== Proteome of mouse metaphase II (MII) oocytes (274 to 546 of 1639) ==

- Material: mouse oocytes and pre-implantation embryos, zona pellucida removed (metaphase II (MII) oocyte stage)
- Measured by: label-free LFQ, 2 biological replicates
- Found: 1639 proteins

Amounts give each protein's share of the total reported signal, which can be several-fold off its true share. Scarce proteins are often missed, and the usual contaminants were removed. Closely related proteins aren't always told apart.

Gene name	Abundance (ppm)	Seen in
Ttc9c	300	2/2
Atp2a2	300	2/2
Txnrd1	300	2/2
Eef1d	300	2/2
Rpsa	290	2/2
Aifm1	290	2/2
Nasp	290	2/2
Zp3	290	2/2
Hsd17b10	290	2/2
Rab3gap1	290	2/2
Slc25a3	290	2/2
Usp15	290	2/2
Cdk1	290	2/2
Rps19	290	2/2
Ezhip	290	2/2
Tbc1d15	290	2/2
Rgn	290	2/2
Rpn1	290	2/2
Tmed9	280	2/2
Tmed10	280	2/2
Gstt2	280	2/2
Tpmt	280	2/2
Mthfd1	280	2/2
Rbbp7	280	2/2
Afg3l2	280	2/2
Rps11	280	2/2
Rhpn2	280	2/2
Rack1	280	2/2
Tubb5	280	2/2
Arf5	280	2/2
Prdx3	270	2/2
Uchl3/Uchl4	270	2/2
Ganab	270	2/2
Naa50	270	2/2
Rpn2	270	2/2
Echs1	270	2/2
Rps8	270	2/2
Cops6	270	2/2
Ndufa4	260	2/2
Cops2	260	2/2
Rps13	260	2/2
Vdac2	260	2/2
Nsfl1c	260	2/2
Myo5b	260	2/2
Pafah1b1	250	2/2
Cops5	250	2/2
Hadha	250	2/2
Eprs1	250	2/2
Crym	250	2/2
Cse1l	250	2/2
Tbca	250	2/2
Cops8	250	2/2
Ube2g1	240	2/2
Upf1	240	2/2
Galm	240	2/2
Pitrm1	240	2/2
Psmb5	240	2/2
Rab3gap2	240	2/2
Rab4a	240	2/2
Nutf2	240	2/2
Rps18	240	2/2
Psma6	240	2/2
Get3	240	2/2
Ncl	230	2/2
Ddost	230	2/2
Rps4x	230	2/2
Eif2s1	230	2/2
Atp5pb	230	2/2
Dnaja4	220	2/2
Pdzk1	220	2/2
Dnajc7	220	2/2
Edc4	220	2/2
Rps25	220	2/2
Uso1	220	2/2
Rab1b	220	2/2
Fbp1	220	2/2
Pafah1b3	220	2/2
Dnaja1	220	2/2
Reep5	220	2/2
Fh	220	2/2
Mat2b	220	2/2
Cpt2	210	2/2
Naca	210	2/2
Sec22b	210	2/2
Copg1	210	2/2
Pfdn2	210	2/2
Prune1	210	2/2
Ak2	210	2/2
Wdr82	210	2/2
Acp1	210	2/2
Tpd52	210	2/2
Atp6v1b2	210	2/2
Rps7	200	2/2
Rpl30	200	2/2
Acsl1	200	2/2
Hist1h2bp/H2bc12/H2bc3/…	200	2/2
Ahcy	200	2/2
Coro1c	200	2/2
Ctps1	200	2/2
Ckap5	200	2/2
Dppa3	200	2/2
Snx12	200	2/2
Pabpc1	200	2/2
Vma22	200	2/2
Plat	200	2/2
Qdpr	200	2/2
Vdac1	200	2/2
Fam151a	200	2/2
Ada	200	2/2
Rps10	200	2/2
Lrrc47	200	2/2
Ube2n	190	2/2
Actr3	190	2/2
Lamp1	190	2/2
Dlat	190	2/2
Cdc42	190	2/2
Rps15a	190	2/2
Nexn	190	2/2
Rps20	190	2/2
Adprh	190	2/2
Rplp0	190	2/2
Slc25a15	190	2/2
Cox5a	190	2/2
Oog1	180	2/2
Eif4e1b	180	2/2
Cd9	180	2/2
Map4	180	2/2
Nlrp4e	180	2/2
Fdft1	180	2/2
Eif2s3x/Eif2s3y	180	2/2
Rps3a	180	2/2
Mtco2	180	2/2
Rps12	180	2/2
Gars1	180	2/2
Pycr3	180	2/2
Pacsin2	180	2/2
Usp5	180	2/2
Psmd2	180	2/2
Ppp1ca	180	2/2
Akap12	180	2/2
Sub1	180	2/2
Glrx5	180	2/2
Glrx3	170	2/2
Atg5	170	2/2
Atl1	170	2/2
Rad23b	170	2/2
Arcn1	170	2/2
Tuba1a	170	2/2
Tcl1a	170	2/2
Copz1	170	2/2
Diaph1	170	2/2
Atp5f1c	170	2/2
Psmb6	170	2/2
Tuba3a	170	1/2
Myl12b/Myl9	170	2/2
Uqcrc1	170	2/2
Tufm	160	2/2
Sypl1	160	2/2
Pfdn1	160	2/2
Ktn1	160	2/2
Rpe	160	2/2
Rbx1	160	2/2
Qars1	160	2/2
Cdo1	160	2/2
Cyb5a	160	2/2
Fkbp2	160	2/2
Rhot1	160	2/2
Eif4enif1	160	2/2
Psma5	160	2/2
Rpl11	160	2/2
Cnbp	160	2/2
Apoo	150	2/2
Lrpap1	150	2/2
Fkbp4	150	2/2
G3bp2	150	2/2
Eif4e3	150	2/2
Hspa4l	150	2/2
Oosp1	150	2/2
Ptbp2	150	2/2
Pdhb	150	2/2
Nceh1	150	2/2
Sh3bgrl3	150	2/2
Ppa1	150	2/2
Eif6	150	2/2
Lsm1	150	2/2
Igf2bp3	150	2/2
Adh5	150	2/2
Elmod2	150	2/2
Aldh4a1	140	2/2
Rdh11	140	2/2
Lamtor1	140	2/2
Pc	140	2/2
Ubr4	140	2/2
Sdha	140	2/2
Hadhb	140	2/2
Vbp1	140	2/2
Arpc2	140	2/2
Rplp2	140	2/2
Xpo1	140	2/2
Eif4g1	140	2/2
Atp6v1c1	140	2/2
Fam162a	140	2/2
Xpo7	140	2/2
Pgam1	140	2/2
Psma7	130	2/2
Fxr1	130	2/2
Iars1	130	2/2
Aco1	130	2/2
Zar1	130	2/2
Vamp3/Vamp2	130	2/2
Pcbp2	130	2/2
Polr2d	130	2/2
Tigar	130	2/2
Psma4	130	2/2
Atp6v1g1	130	2/2
Psmb1	130	2/2
Lrrc59	130	2/2
Grhpr	130	2/2
Gbe1	130	2/2
Pfdn5	130	2/2
Vps35	130	2/2
Rpl14	130	2/2
Naxe	130	2/2
Idh1	130	2/2
Usp7	130	2/2
Gys1	130	2/2
Tubb3	130	2/2
Rps26	130	2/2
Khdc1c/Khdc1a	130	2/2
Stoml2	130	2/2
Etfa	130	2/2
Lman2	130	2/2
Uggt1	120	2/2
Clic4	120	2/2
Hpcal1	120	2/2
Creld2	120	2/2
Fis1	120	2/2
Rpl23a	120	2/2
Rpl10a	120	2/2
Psmb3	120	2/2
Igbp1	120	2/2
Sod2	120	2/2
Glmn	120	2/2
Sec61b	120	2/2
Vat1	120	2/2
Scp2	120	2/2
Cpa1	120	2/2
Eif1ax/Eif1a	120	2/2
Dcaf8	120	2/2
Hnrnpa3	120	2/2
Hnrnpa2b1	120	2/2
Mms19	120	2/2
Chchd3	120	2/2
Ubqln1	120	2/2
Pdha1	120	2/2
Cdk5	120	2/2
Cap1	120	2/2
Tfam	120	2/2
Gpx1	120	2/2
Slc25a4	120	2/2
Rap1b	120	2/2
Gcat	120	2/2
Lsm2	110	2/2
Myo18a	110	2/2
Pfn2	110	2/2
Fam3c	110	2/2
Rpl31	110	2/2
Atp6v1e1	110	2/2
Rps14	110	2/2
Rpl26	110	2/2
Psmd3	110	2/2
Snx3	110	2/2
Vma21	110	2/2